Title: Pseudomonas aeruginosa PA0601 (Probable two-component response regulator) [Q9I5T7]

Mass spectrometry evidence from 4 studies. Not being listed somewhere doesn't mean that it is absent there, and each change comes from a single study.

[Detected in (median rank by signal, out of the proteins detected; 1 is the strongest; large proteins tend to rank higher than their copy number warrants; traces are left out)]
cultured cells; #1800 of 3800 (4 studies, 1500 to 2400)

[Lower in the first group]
oxaborole-resistant mutant 5 vs wild type, in Pseudomonas aeruginosa cultured in LB medium to early stationary phase: 1.9× (n=4)
oxaborole-resistant mutant 7 vs wild type, in Pseudomonas aeruginosa cultured in LB medium to early stationary phase: 1.9× (n=4)
oxaborole-resistant mutant 10 vs wild type, in Pseudomonas aeruginosa cultured in LB medium to early stationary phase: 2.2× (n=4)
oxaborole-resistant mutant 11 vs wild type, in Pseudomonas aeruginosa cultured in LB medium to early stationary phase: 2.2× (n=4)